**6-phosphogluconate dehydrogenase, decarboxylating (PGD) in Felis catus**

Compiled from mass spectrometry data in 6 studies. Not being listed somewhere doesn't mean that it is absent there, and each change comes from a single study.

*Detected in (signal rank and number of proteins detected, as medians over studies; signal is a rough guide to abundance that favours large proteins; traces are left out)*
  renal medulla | #260 of 2400 (1 study)
  oocytes | #310 of 3200 (1 study)
  renal cortex | #310 of 2600 (1 study)
  adipose tissue | #240 of 350 (1 study)
  heart | #340 of 530 (1 study)
  blood serum | #600 of 1600 (1 study)
  brain | #590 of 1300 (1 study)
  connective tissue | #870 of 1800 (1 study)